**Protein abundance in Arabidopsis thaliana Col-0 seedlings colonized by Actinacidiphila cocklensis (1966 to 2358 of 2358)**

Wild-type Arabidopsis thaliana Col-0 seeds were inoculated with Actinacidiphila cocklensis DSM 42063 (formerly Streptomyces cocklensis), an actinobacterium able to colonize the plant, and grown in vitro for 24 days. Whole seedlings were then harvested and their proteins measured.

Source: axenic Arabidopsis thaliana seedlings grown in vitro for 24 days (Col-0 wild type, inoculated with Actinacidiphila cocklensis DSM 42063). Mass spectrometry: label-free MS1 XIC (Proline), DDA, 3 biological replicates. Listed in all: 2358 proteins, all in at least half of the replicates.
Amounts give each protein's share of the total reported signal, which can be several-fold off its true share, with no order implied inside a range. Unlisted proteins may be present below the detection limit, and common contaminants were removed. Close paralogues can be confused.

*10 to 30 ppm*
• ABCF3 ABC transporter F family member 3 [Q8H0V6]
• ADT2 Arogenate dehydratase/prephenate dehydratase 2, chloroplastic [Q9SSE7]
• AGO1 Protein argonaute 1 [O04379]
• AK2 Aspartokinase 2, chloroplastic [O23653]
• AP4M AP-4 complex subunit mu [Q9SB50]
• ASA2 Anthranilate synthase alpha subunit 2, chloroplastic [P32069]
• At1g06550 3-hydroxyisobutyryl-CoA hydrolase-like protein 5 [Q9SHJ8]
• At1g06650 1-aminocyclopropane-1-carboxylate oxidase homolog 3 [Q8H1S4]
• At1g07440 Tropinone reductase homolog At1g07440 [P0DKI3]
• At1g18440 Peptidyl-tRNA hydrolase, chloroplastic [Q8GW64]
• At1g21350 Thioredoxin superfamily protein [AT1G21350]
• At1g23180 ARM repeat superfamily protein [AT1G23180]
• At1g28600 GDSL esterase/lipase At1g28600 [Q94F40]
• At1g29700 Metallo-hydrolase/oxidoreductase superfamily protein [AT1G29700]
• At1g33811 GDSL esterase/lipase At1g33811 [Q8L5Z1]
• At1g35340 ATP-dependent protease La (LON) domain protein [AT1G35340]
• At1g72640 NAD(P)-binding Rossmann-fold superfamily protein [AT1G72640]
• At1g75460 ATP-dependent protease La (LON) domain protein [AT1G75460]
• At2g26340 unknown protein. [AT2G26340]
• At2g33410 RNA-binding (RRM/RBD/RNP motifs) family protein [AT2G33410]
• At2g44790 Uclacyanin-2 [O80517]
• At3g02880 Probable inactive receptor kinase At3g02880 [Q9M8T0]
• At3g04650 FAD/NAD(P)-binding oxidoreductase family protein [AT3G04650]
• At3g05625 Tetratricopeptide repeat (TPR)-like superfamily protein [AT3G05625]
• At3g22120 cell wall-plasma membrane linker protein [AT3G22120]
• At3g23300 Probable methyltransferase PMT1 [Q8H118]
• At3g28270 UPF0496 protein At3g28270 [Q9LHD9]
• At3g46100 Histidine--tRNA ligase, chloroplastic/mitochondrial [O82413]
• At3g50270 HXXXD-type acyl-transferase family protein [AT3G50270]
• At4g04320 malonyl-CoA decarboxylase family protein [AT4G04320]
• At4g12830 alpha/beta-Hydrolases superfamily protein [AT4G12830]
• At5g03430 phosphoadenosine phosphosulfate (PAPS) reductase family protein [AT5G03430]
• At5g03900 Uncharacterized protein At5g03900, chloroplastic [Q8GW20]
• At5g11770 NADH dehydrogenase [ubiquinone] iron-sulfur protein 7, mitochondrial [Q42577]
• At5g15610 Proteasome component (PCI) domain protein [AT5G15610]
• At5g15910 NAD(P)-binding Rossmann-fold superfamily protein [AT5G15910]
• At5g35970 P-loop containing nucleoside triphosphate hydrolases superfamily protein [AT5G35970]
• At5g44380 Berberine bridge enzyme-like 24 [Q9FKV0]
• At5g61510 GroES-like zinc-binding alcohol dehydrogenase family protein [AT5G61510]
• At5g66720 Probable protein phosphatase 2C 80 [Q9LVQ8]
• BCE2 Lipoamide acyltransferase component of branched-chain alpha-keto acid dehydrogenase complex, mitochondrial [Q9M7Z1]
• BGAL6 Beta-galactosidase 6 [Q9FFN4]
• BOLA4 Protein BOLA4, chloroplastic/mitochondrial [Q9LF68]
• CDI Protein CDI [Q9XIP8]
• CHS Chalcone synthase [P13114]
• CINV1 Alkaline/neutral invertase CINV1 [Q9LQF2]
• CLMP1 Protein CLMP1 [O48802]
• CPK11 Calcium-dependent protein kinase 11 [Q39016]
• CYP97C1 Carotene epsilon-monooxygenase, chloroplastic [Q6TBX7]
• CYTB5-D Cytochrome B5 isoform D [Q9ZWT2]
• DAPB3 Dihydrodipicolinate reductase-like protein CRR1, chloroplastic [Q9FJ82]
• DDB1A DNA damage-binding protein 1a [Q9M0V3]
• DIR6 Dirigent protein 6 [Q9SUQ8]
• DLD D-lactate dehydrogenase [cytochrome], mitochondrial [Q94AX4]
• DRG3 Developmentally-regulated G-protein 3 [Q9SVA6]
• DRP1E Phragmoplastin DRP1E [Q9FNX5]
• DRT102 DNA damage-repair/toleration protein DRT102 [Q05212]
• EBM Mannosylglycoprotein endo-beta-mannosidase [Q75W54]
• ECR1 NEDD8-activating enzyme E1 catalytic subunit [O65041]
• EMB2731 ER membrane protein complex subunit 8/9 homolog [Q9FG71]
• EMB2750 Pentatricopeptide repeat-containing protein At3g06430, chloroplastic [Q9SQU6]
• ERD14 Dehydrin ERD14 [P42763]
• FAX3 Protein FATTY ACID EXPORT 3, chloroplastic [Q9ZVH7]
• FER1 Ferritin-1, chloroplastic [Q39101]
• FLK Flowering locus K homology domain [Q9SR13]
• FLS1 Flavonol synthase/flavanone 3-hydroxylase [Q96330]
• FPGS1 Folylpolyglutamate synthase [F4K2A1]
• FTRC Ferredoxin-thioredoxin reductase catalytic chain, chloroplastic [Q9SJ89]
• FUC95A Alpha-L-fucosidase 2 [Q8L7W8]
• GAMMA-ADR AP-1 complex subunit gamma-1 [Q84K16]
• GLDH L-galactono-1,4-lactone dehydrogenase, mitochondrial [Q9SU56]
• GLX2-4 Probable hydroxyacylglutathione hydrolase 2, chloroplastic [Q8LDW8]
• GNAT8 GCN5-related N-acetyltransferase 8 [Q9ZV06]
• groL 60 kDa chaperonin [A0A1H0J6L3] from Actinacidiphila cocklensis
• GSTU27 Glutathione S-transferase U27 [Q9LZG7]
• GYRA DNA gyrase subunit A, chloroplastic/mitochondrial [Q9CAF6]
• HCF164 Thioredoxin-like protein HCF164, chloroplastic [O23166]
• HISN7 Bifunctional phosphatase IMPL2, chloroplastic [Q6NPM8]
• HPCA1 Leucine-rich repeat receptor protein kinase HPCA1 [Q8GZ99]
• HPD 4-hydroxyphenylpyruvate dioxygenase [P93836]
• IF3-4 Translation initiation factor IF3-4, chloroplastic [Q94B52]
• ILA Protein ILITYHIA [F4I893]
• MVD1 Diphosphomevalonate decarboxylase MVD1, peroxisomal [O23722]
• NFYC9 Nuclear transcription factor Y subunit C-9 [Q8L4B2]
• OEP80 Outer envelope protein 80, chloroplastic [Q9C5J8]
• OHP1 Light-harvesting complex-like protein OHP1, chloroplastic [O81208]
• PAP29 Probable inactive purple acid phosphatase 29 [Q9FMK9]
• PES1 Phytyl ester synthase 1, chloroplastic [Q9ZVN2]
• PEX11B Peroxisomal membrane protein 11B [Q9STY0]
• PHOT2 Phototropin-2 [P93025]
• PLC2 Phosphoinositide phospholipase C 2 [Q39033]
• PLP2 Patatin-like protein 2 [O48723]
• PMI1 Protein PLASTID MOVEMENT IMPAIRED 1 [Q9C8E6]
• PMRT15 Protein arginine N-methyltransferase 1.5 [Q8GWT4]
• PPA2 Soluble inorganic pyrophosphatase 2 [P21216]
• PPA3 Soluble inorganic pyrophosphatase 3 [O82793]
• PROC1 Pyrroline-5-carboxylate reductase [P54904]
• PUR5 Phosphoribosylformylglycinamidine cyclo-ligase, chloroplastic [Q05728]
• PYD3 Beta-ureidopropionase [Q8H183]
• RANGAP2 RAN GTPase-activating protein 2 [Q9M651]
• RP2 Pyruvate, phosphate dikinase regulatory protein 2 [Q9MAC9]
• rpoC2 DNA-directed RNA polymerase subunit beta'' [P56764]
• SAC7 Phosphoinositide phosphatase SAC7 [Q9C5G5]
• SCPL24 Serine carboxypeptidase 24 [Q9M099]
• SCPL35 Serine carboxypeptidase-like 35 [Q9LEY1]
• SEC23F Protein transport protein SEC23 F [Q8VXX0]
• SFR2 Galactolipid galactosyltransferase SFR2, chloroplastic [Q93Y07]
• SG1 protein SLOW GREEN 1, chloroplastic [Q9LS48]
• SGT1B Protein SGT1 homolog B [Q9SUT5]
• SMT2 24-methylenesterol C-methyltransferase 2 [Q39227]
• SOQ1 Protein SUPPRESSOR OF QUENCHING 1, chloroplastic [Q8VZ10]
• SOT16 Cytosolic sulfotransferase 16 [Q9C9D0]
• SUMO2 Small ubiquitin-related modifier 2 [Q9FLP6]
• SUS1 Sucrose synthase 1 [P49040]
• TCTP2 Translationally controlled tumor protein 2 [Q9M9V9]
• TOM40-1 Mitochondrial import receptor subunit TOM40-1 [Q9LHE5]
• UBP6 Ubiquitin carboxyl-terminal hydrolase 6 [Q949Y0]
• UCH2 Ubiquitin carboxyl-terminal hydrolase 2 [O04482]
• UGT74B1 UDP-glycosyltransferase 74B1 [O48676]
• UGT87A2 UDP-glycosyltransferase 87A2 [O64733]
• VCS Enhancer of mRNA-decapping protein 4 [Q9LTT8]
• VHA-c2 V-type proton ATPase subunit c2 [P59228]
• VSR4 Vacuolar-sorting receptor 4 [Q56ZQ3]
• XPO1 Protein EXPORTIN 1A [Q9SMV6]
• Y3IP1 Ycf3-interacting protein 1, chloroplastic [Q9LU01]

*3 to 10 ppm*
• AAO2 Indole-3-acetaldehyde oxidase [Q7G192]
• ABC1K8 Protein ACTIVITY OF BC1 COMPLEX KINASE 8, chloroplastic [Q93Y08]
• ABCB4 ABC transporter B family member 4 [O80725]
• ABCF1 ABC transporter F family member 1 [Q9FJH6]
• ABCF4 ABC transporter F family member 4 [Q9M1H3]
• ABH1 Nuclear cap-binding protein subunit 1 [Q9SIU2]
• ACC1 Acetyl-CoA carboxylase 1 [Q38970]
• ADF1 Actin-depolymerizing factor 1 [Q39250]
• AHASS2 Acetolactate synthase small subunit 2, chloroplastic [Q9FFF4]
• AL4 PHD finger protein ALFIN-LIKE 4 [O81488]
• ALDH3F1 Aldehyde dehydrogenase family 3 member F1 [Q70E96]
• ALPHA-ADR AP-2 complex subunit alpha-1 [Q8LPL6]
• AMPD AMP deaminase [O80452]
• ANN4 Annexin D4 [Q9ZVJ6]
• AP1M2 AP-1 complex subunit mu-2 [O22715]
• ARASP2 Probable membrane metalloprotease ARASP2, chloroplastic [O23053]
• ARP4 Actin-related protein 4 [Q84M92]
• ASN1 Asparagine synthetase [glutamine-hydrolyzing] 1 [P49078]
• At1g05350 Ubiquitin-like modifier-activating enzyme 5 [O23034]
• At1g09500 NAD(P)-binding Rossmann-fold superfamily protein [AT1G09500]
• At1g24610 Rubisco methyltransferase family protein [AT1G24610]
• At1g26460 Pentatricopeptide repeat-containing protein At1g26460, mitochondrial [Q9FZD1]
• At1g29470 Probable methyltransferase PMT24 [Q6NPR7]
• At1g30720 Berberine bridge enzyme-like 10 [Q9SA87]
• At1g31730 AP-4 complex subunit epsilon [Q8L7A9]
• At1g32160 Protein of unknown function (DUF760) [AT1G32160]
• At1g36280 L-Aspartase-like family protein [AT1G36280]
• At1g55890 Small ribosomal subunit protein mS78 (rPPR3a) [Q9LG23]
• At1g56700 Peptidase C15, pyroglutamyl peptidase I-like [AT1G56700]
• At1g58280 Phosphoglycerate mutase-like protein 2 [F4IBB2]
• At1g60000 RNA-binding (RRM/RBD/RNP motifs) family protein [AT1G60000]
• At1g66530 Arginine--tRNA ligase, cytoplasmic [Q9C713]
• At1g71480 Nuclear transport factor 2 (NTF2) family protein [AT1G71480]
• At1g72910 Toll-Interleukin-Resistance (TIR) domain-containing protein [AT1G72910]
• At1g74640 alpha/beta-Hydrolases superfamily protein [AT1G74640]
• At1g77122 At1g77122 [AT1G77122]
• At1g80030 Molecular chaperone Hsp40/DnaJ family protein [AT1G80030]
• At2g03820 nonsense-mediated mRNA decay NMD3 family protein [AT2G03820]
• At2g04520 Nucleic acid-binding, OB-fold-like protein [AT2G04520]
• At2g07360 SH3 domain-containing protein [AT2G07360]
• At2g17695 UPF0548 protein At2g17695 [Q8GXB1]
• At2g18990 Thioredoxin domain-containing protein 9 homolog [O64628]
• At2g32640 Lycopene beta/epsilon cyclase protein [AT2G32640]
• At2g33255 Haloacid dehalogenase-like hydrolase domain-containing protein At2g33255 [Q8RYE9]
• At2g35450 catalytics [AT2G35450]
• At2g37400 Tetratricopeptide repeat (TPR)-like superfamily protein [AT2G37400]
• At2g40600 appr-1-p processing enzyme family protein [AT2G40600]
• At2g41950 unknown protein [AT2G41950]
• At2g44760 Domain of unknown function (DUF3598) [AT2G44760]
• At2g45070 Protein transport protein Sec61 subunit beta [P38389]
• At2g47060 Probable receptor-like protein kinase At2g47060 [O80719]
• At2g47250 Probable pre-mRNA-splicing factor ATP-dependent RNA helicase DEAH3 [O22899]
• At2g47970 NPL4-like protein 2 [O82264]
• At3g01520 Universal stress protein A-like protein [Q8LGG8]
• At3g03920 Putative H/ACA ribonucleoprotein complex subunit 1-like protein 1 [Q8VZT0]
• At3g04480 endoribonucleases [AT3G04480]
• At3g09350 Fes1A [AT3G09350]
• At3g09580 FAD/NAD(P)-binding oxidoreductase family protein [AT3G09580]
• At3g13160 Small ribosomal subunit protein mS79 (rPPR3b) [Q9LK57]
• At3g15610 Transducin/WD40 repeat-like superfamily protein [AT3G15610]
• At3g16850 Pectin lyase-like superfamily protein [AT3G16850]
• At3g17770 Dihydroxyacetone kinase [AT3G17770]
• At3g20680 Domain of unknown function (DUF1995) [AT3G20680]
• At3g27570 Sucrase/ferredoxin-like family protein [AT3G27570]
• At3g45770 Enoyl-[acyl-carrier-protein] reductase, mitochondrial [Q8LCU7]
• At3g59020 Importin beta-like SAD2 homolog [F4J738]
• At4g02340 alpha/beta-Hydrolases superfamily protein [AT4G02340]
• At4g02860 Phenazine biosynthesis PhzC/PhzF protein [AT4G02860]
• At4g03200 catalytics [AT4G03200]
• At4g12310 cytochrome P450, family 706, subfamily A, polypeptide 5 [AT4G12310]
• At4g12390 pectin methylesterase inhibitor 1 [AT4G12390]
• At4g12510 Bifunctional inhibitor/lipid-transfer protein/seed storage 2S albumin superfamily protein [AT4G12510]
• At4g12590 Protein of unknown function DUF106, transmembrane [AT4G12590]
• At4g13500 unknown protein [AT4G13500]
• At4g18440 L-Aspartase-like family protein [AT4G18440]
• At4g22513 Bifunctional inhibitor/lipid-transfer protein/seed storage 2S albumin superfamily protein [AT4G22513]
• At4g24330 Protein of unknown function (DUF1682) [AT4G24330]
• At4g31140 Glucan endo-1,3-beta-glucosidase 5 [Q9M088]
• At4g33500 Probable protein phosphatase 2C 62 [Q93V88]
• At4g34150 Calcium-dependent lipid-binding (CaLB domain) family protein [AT4G34150]
• At5g11580 Regulator of chromosome condensation (RCC1) family protein [AT5G11580]
• At5g11680 FUNCTIONS IN: molecular_function unknown [AT5G11680]
• At5g12950 Putative glycosyl hydrolase of unknown function (DUF1680) [AT5G12950]
• At5g13560 unknown protein [AT5G13560]
• At5g16590 Probable inactive receptor kinase At5g16590 [Q9FMD7]
• At5g19485 transferases [AT5G19485]
• At5g19750 Peroxisomal membrane 22 kDa (Mpv17/PMP22) family protein [AT5G19750]
• At5g23920 unknown protein [AT5G23920]
• At5g38940 Germin-like protein subfamily 1 member 11 [Q9FMA8]
• At5g39080 HXXXD-type acyl-transferase family protein [AT5G39080]
• At5g43745 Putative ion channel POLLUX-like 2 [Q940Y9]
• At5g54750 Transport protein particle (TRAPP) component [AT5G54750]
• At5g61970 signal recognition particle-related / SRP-related [AT5G61970]
• At5g62140 unknown protein [AT5G62140]
• B''BETA Serine/threonine protein phosphatase 2A regulatory subunit B''beta [Q5QIT3]
• BASS2 Sodium/pyruvate cotransporter BASS2, chloroplastic [Q1EBV7]
• BCAT4 Methionine aminotransferase BCAT4 [Q9LE06]
• BG3 Probable glucan endo-1,3-beta-glucosidase BG3 [F4J270]
• BGAL3 Beta-galactosidase 3 [Q9SCV9]
• BGAL8 Beta-galactosidase 8 [Q9SCV4]
• BIG3 Brefeldin A-inhibited guanine nucleotide-exchange protein 3 [Q9LPC5]
• BIG5 Brefeldin A-inhibited guanine nucleotide-exchange protein 5 [F4IXW2]
• BOB1 Protein BOBBER 1 [Q9LV09]
• BPG2 GTP-binding protein BRASSINAZOLE INSENSITIVE PALE GREEN 2, chloroplastic [Q8W4I6]
• BRR2A DExH-box ATP-dependent RNA helicase DExH12 [Q9SYP1]
• BSL1 Serine/threonine-protein phosphatase BSL1 [Q8L7U5]
• CAX1 Vacuolar cation/proton exchanger 1 [Q39253]
• CBSCBS2 SNF1-related protein kinase regulatory subunit gamma-1-like [Q9CAR3]
• CCR1 Cinnamoyl-CoA reductase 1 [Q9S9N9]
• CER2 Protein ECERIFERUM 2 [Q39048]
• CFIS2 Pre-mRNA cleavage factor Im 25 kDa subunit 2 [Q8GXS3]
• CLPF Clp protease adapter protein ClpF, chloroplastic [Q67Y99]
• CPK33 Calcium-dependent protein kinase 33 [Q9C6P3]
• CRK9 Putative cysteine-rich receptor-like protein kinase 9 [O65469]
• CTPA1 Carboxyl-terminal-processing peptidase 1, chloroplastic [F4KHG6]
• CuAOzeta Amine oxidase [copper-containing] zeta, peroxisomal [Q8L866]
• CUL1 Cullin-1 [Q94AH6]
• CXE5 Probable carboxylesterase 5 [Q9FX94]
• CYCLASE2 Cyclase-like protein 2 [Q94JT5]
• CYP83B1 Cytochrome P450 83B1 [O65782]
• DCR BAHD acyltransferase DCR [Q9FF86]
• DOX1 Alpha-dioxygenase 1 [Q9SGH6]
• DSK2B Ubiquitin domain-containing protein DSK2b [Q9SII8]
• ECI2 Enoyl-CoA delta isomerase 2, peroxisomal [O23299]
• EGY1 Probable zinc metalloprotease EGY1, chloroplastic [Q949Y5]
• EIF(ISO)4G2 Eukaryotic translation initiation factor isoform 4G-2 [O82233]
• ERD7 Protein EARLY-RESPONSIVE TO DEHYDRATION 7, chloroplastic [O48832]
• EXO Protein EXORDIUM [Q9ZPE7]
• EXO70A1 Exocyst complex component EXO70A1 [Q9LZD3]
• FDH 3-ketoacyl-CoA synthase 10 [Q570B4]
• FKBP19 Peptidyl-prolyl cis-trans isomerase FKBP19, chloroplastic [Q9LYR5]
• FLN2 Fructokinase-like 2, chloroplastic [F4I0K2]
• FLR1 Leucine-rich repeat protein FLOR 1 [Q9LH52]
• FTSH11 ATP-dependent zinc metalloprotease FTSH 11, chloroplastic/mitochondrial [Q9FGM0]
• FYPP1 Phytochrome-associated serine/threonine-protein phosphatase 1 [Q9SX52]
• GGCT2;3 Gamma-glutamylcyclotransferase 2-3 [Q84QC1]
• GGR Heterodimeric geranylgeranyl pyrophosphate synthase small subunit, chloroplastic [Q39108]
• GLCAK1 Glucuronokinase 1 [Q93ZC9]
• GLP1 Germin-like protein subfamily 3 member 1 [P94040]
• GPAT4 Glycerol-3-phosphate 2-O-acyltransferase 4 [Q9LMM0]
• GSTU8 Glutathione S-transferase U8 [Q9SR36]
• GULLO2 L-gulonolactone oxidase 2 [Q6NQ66]
• GYRBC DNA gyrase subunit B, chloroplastic [Q9SS38]
• HAG2 Histone acetyltransferase type B catalytic subunit [Q9FJT8]
• HISN2 Histidine biosynthesis bifunctional protein hisIE, chloroplastic [O82768]
• HMGB4 High mobility group B protein 4 [Q42344]
• HOL3 Probable thiol methyltransferase 2 [Q6AWU6]
• IBR3 Probable acyl-CoA dehydrogenase IBR3 [Q8RWZ3]
• IMPA4 Importin subunit alpha-4 [O80480]
• JAL11 Jacalin-related lectin 11 [Q5XF82]
• KDSB 3-deoxy-manno-octulosonate cytidylyltransferase, mitochondrial [Q9C920]
• KING1 SNF1-related protein kinase regulatory subunit gamma-1 [Q8LBB2]
• KOR Endoglucanase 25 [Q38890]
• LACS1 Long chain acyl-CoA synthetase 1 [O22898]
• LHCA6 Photosystem I chlorophyll a/b-binding protein 6, chloroplastic [Q8LCQ4]
• LKHA4 Leucine aminopeptidase [Q9FY49]
• LON1 Lon protease homolog 1, mitochondrial [P93655]
• LON2 Lon protease homolog 2, peroxisomal [O64948]
• LPR2 Multicopper oxidase LPR2 [Q949X9]
• MBD10 Methyl-CpG-binding domain-containing protein 10 [Q9XI36]
• MFL1 Protein MITOFERRINLIKE 1, chloroplastic [Q9FHX2]
• MIK2 MDIS1-interacting receptor like kinase 2 [Q8VZG8]
• MKK2 Mitogen-activated protein kinase kinase 2 [Q9S7U9]
• MORF8 Multiple organellar RNA editing factor 8, chloroplastic/mitochondrial [Q9LKA5]
• MP3 Probable steroid-binding protein 3 [Q9SK39]
• MPC4 Mitochondrial pyruvate carrier 4 [O49636]
• MPK6 Mitogen-activated protein kinase 6 [Q39026]
• MRS2-11 Magnesium transporter MRS2-11, chloroplastic [Q058N4]
• MSBP1 Membrane steroid-binding protein 1 [Q9XFM6]
• NADK2 NAD kinase 2, chloroplastic [Q9C5W3]
• ND5 NADH-ubiquinone oxidoreductase chain 5 [P29388]
• NIFU4 NifU-like protein 4, mitochondrial [Q9LIG6]
• NOP5-1 Probable nucleolar protein 5-1 [O04658]
• NUDT19 Nudix hydrolase 19, chloroplastic [Q94A82]
• NUDT7 Nudix hydrolase 7 [Q9SU14]
• OBGL GTP-binding protein OBGC, chloroplastic [Q8L7L0]
• OPR3 12-oxophytodienoate reductase 3 [Q9FUP0]
• OPT3 Oligopeptide transporter 3 [O23482]
• PAI1 N-(5'-phosphoribosyl)anthranilate isomerase 1, chloroplastic [Q42440]
• PAL3 Phenylalanine ammonia-lyase 3 [P45725]
• PANK2 Pantothenate kinase 2 [Q8L5Y9]
• PAO Pheophorbide a oxygenase, chloroplastic [Q9FYC2]
• PDIL2-3 Protein disulfide-isomerase 2-3 [O48773]
• PER50 Peroxidase 50 [Q43731]
• PER70 Peroxidase 70 [Q9FMI7]
• PEX22 Peroxisome biogenesis protein 22 [Q9LSX7]
• PFD3 Prefoldin subunit 3 [P57741]
• PHOT1 Phototropin-1 [O48963]
• PHT2-1 Inorganic phosphate transporter 2-1, chloroplastic [Q38954]
• PP2AB1 Serine/threonine protein phosphatase 2A 55 kDa regulatory subunit B alpha isoform [Q38821]
• PP2AB2 Serine/threonine protein phosphatase 2A 55 kDa regulatory subunit B beta isoform [Q39247]
• PRFB1 Peptide chain release factor PrfB1, chloroplastic [Q9LVY0]
• PRP19B Pre-mRNA-processing factor 19 homolog 2 [O22785]
• PRP39-1 Pre-mRNA-processing factor 39-1 [Q93ZR3]
• PRS2 Ribose-phosphate pyrophosphokinase 2, chloroplastic [Q42583]
• PTAC14 Protein PLASTID TRANSCRIPTIONALLY ACTIVE 14 [Q84JF5]
• RAD52-1 DNA repair RAD52-like protein 1, mitochondrial [Q9FVV7]
• RBCX2 Chaperonin-like RbcX protein 2, chloroplastic [Q8L9X2]
• RCE1 NEDD8-conjugating enzyme Ubc12 [Q9SDY5]
• RD19A Cysteine protease RD19A [P43296]
• RH14 DEAD-box ATP-dependent RNA helicase 14 [Q8H136]
• RH50 DEAD-box ATP-dependent RNA helicase 50 [Q8GUG7]
• RNP1 Heterogeneous nuclear ribonucleoprotein 1 [Q8W034]
• RPS31 Small ribosomal subunit protein bTHXc [O80439]
• RPT2 Root phototropism protein 2 [Q682S0]
• RS40 Serine/arginine-rich splicing factor RS40 [P92965]
• SCPL25 Serine carboxypeptidase-like 25 [Q8L9Y0]
• SCPL29 Serine carboxypeptidase-like 29 [Q949Q7]
• SCPL34 Serine carboxypeptidase-like 34 [Q0WPR4]
• SCPL49 Serine carboxypeptidase-like 49 [P32826]
• SEC221 25.3 kDa vesicle transport protein SEC22-1 [Q94AU2]
• SEC24A Protein transport protein SEC24 A [Q9SFU0]
• SEC24C Protein transport protein SEC24 C [Q9M081]
• SEC6 Exocyst complex component SEC6 [Q94AI6]
• SEC8 Exocyst complex component SEC8 [Q93YU5]
• SOT11 Cytosolic sulfotransferase 11 [Q8RV79]
• SOT18 Cytosolic sulfotransferase 18 [Q9C9C9]
• SR1IP1 BTB/POZ domain-containing protein SR1IP1 [Q66GP0]
• SRP19 Signal recognition particle 19 kDa protein [Q943Z6]
• SYP71 Syntaxin-71 [Q9SF29]
• TEB Protein TEEBE [O22940]
• TGD3 Protein TRIGALACTOSYLDIACYLGLYCEROL 3, chloroplastic [Q9AT00]
• TIC32 Short-chain dehydrogenase TIC 32, chloroplastic [A2RVM0]
• TL20.3 Thylakoid lumenal protein TL20.3, chloroplastic [Q8H1Q1]
• TMN12 Transmembrane 9 superfamily member 12 [F4JRE0]
• TOL3 TOM1-like protein 3 [Q9LPL6]
• TYRAAT2 Arogenate dehydrogenase 2, chloroplastic [Q9LMR3]
• UGT71C4 Flavonol 3-O-glucosyltransferase UGT71C4 [Q9LML6]
• UGT76E11 UDP-glycosyltransferase 76E11 [Q9SNB1]
• UGT79B2 UDP-glycosyltransferase 79B2 [Q9T080]
• UREG Urease accessory protein G [O64700]
• USP UDP-sugar pyrophosphorylase [Q9C5I1]
• VIK Serine/threonine-protein kinase VIK [Q9XI87]
• XK1 D-ribulose kinase [Q8L794]
• ycf2-A Protein Ycf2 [P56786]
• YLMG1-1 YlmG homolog protein 1-1, chloroplastic [Q9SRS3]

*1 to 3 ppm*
• ASA1 Anthranilate synthase alpha subunit 1, chloroplastic [P32068]
• At1g02080 transcription regulators [AT1G02080]
• At1g66520 formyltransferase, putative [AT1G66520]
• At1g76810 eukaryotic translation initiation factor 2 (eIF-2) family protein [AT1G76810]
• At2g33840 Tyrosine--tRNA ligase 1, cytoplasmic [Q8S9J2]
• At5g10460 Haloacid dehalogenase-like hydrolase (HAD) superfamily protein [AT5G10460]
• At5g18400 Anamorsin homolog [Q8L7Z3]
• At5g53860 embryo defective 2737 [AT5G53860]
• BGLU8 Beta-glucosidase 8 [Q67XN2]
• BSL3 Serine/threonine-protein phosphatase BSL3 [Q9SHS7]
• CLASP CLIP-associated protein [Q8RWY6]
• CML49 Probable calcium-binding protein CML49 [Q8W4L0]
• CRP1 Pentatricopeptide repeat-containing protein At5g42310, chloroplastic [Q8L844]
• CS26 S-sulfo-L-cysteine synthase (O-acetyl-L-serine-dependent), chloroplastic [O22682]
• CSN1 COP9 signalosome complex subunit 1 [P45432]
• DRP1C Phragmoplastin DRP1C [Q8LF21]
• DSK2A Ubiquitin domain-containing protein DSK2a [Q9SII9]
• ELIP2 Early light-induced protein 2, chloroplastic [Q94K66]
• FOLB2 Dihydroneopterin aldolase 2 [Q9FM54]
• FTSHI1 Probable inactive ATP-dependent zinc metalloprotease FTSHI 1, chloroplastic [O22993]
• GRXS17 Monothiol glutaredoxin-S17 [Q9ZPH2]
• HCAR 7-hydroxymethyl chlorophyll a reductase, chloroplastic [Q8GS60]
• HMA1 Probable cadmium/zinc-transporting ATPase HMA1, chloroplastic [Q9M3H5]
• LSF1 Phosphoglucan phosphatase LSF1, chloroplastic [F4J117]
• NOA1 NO-associated protein 1, chloroplastic/mitochondrial [Q66GP9]
• NSN1 Guanine nucleotide-binding protein-like NSN1 [Q9M8Z5]
• PRS5 Ribose-phosphate pyrophosphokinase 5, chloroplastic [O64888]
• UBA2C UBP1-associated protein 2C [Q9LKA4]
• UPL3 E3 ubiquitin-protein ligase UPL3 [Q6WWW4]
• VPS35A Vacuolar protein sorting-associated protein 35A [Q7X659]

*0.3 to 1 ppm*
• atpH ATP synthase subunit c, chloroplastic [P56760]
• CRA1 12S seed storage protein CRA1 [P15455]